ATP2B1, Plasma membrane calcium-transporting ATPase 1 in Gallus gallus

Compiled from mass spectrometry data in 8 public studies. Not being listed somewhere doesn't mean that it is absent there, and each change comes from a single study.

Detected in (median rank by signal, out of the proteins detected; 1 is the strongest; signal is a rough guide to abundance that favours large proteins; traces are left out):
- brain	rank 870 of 6300 (1 study)
- midbrain	rank 1000 of 5800 (1 study)
- chondrogenic micromass culture	rank 1200 of 5900 (1 study)
- DT40 cells	rank 1800 of 6100 (1 study)
- bursa of Fabricius (Gallus gallus with Reticuloendotheliosis virus)	rank 3500 of 5600 (1 study)
- liver	rank 3600 of 5300 (1 study)

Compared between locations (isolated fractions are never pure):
- Gallus gallus embryo cells | migrasomes (collagen) vs cell body | 2.5× higher (n=3)
- Gallus gallus embryo cells | migrasomes (trypsin) vs cell body | 2× higher (n=2)

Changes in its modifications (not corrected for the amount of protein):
- T1150 phosphorylation (Q98SH2): chicken embryos (blastoderm) | cold storage at 16 °C for 1 day vs fresh | 1.5× lower (n=3)
- T1150 phosphorylation (Q98SH2): chicken embryos (blastoderm) | diapause (cold storage at 16 °C for about a week) vs fresh | 1.6× lower (n=3)
- T1150 phosphorylation (Q98SH2): chicken embryos (blastoderm) | 4 h incubation at 37.8 °C vs diapause | 1.6× higher (n=3)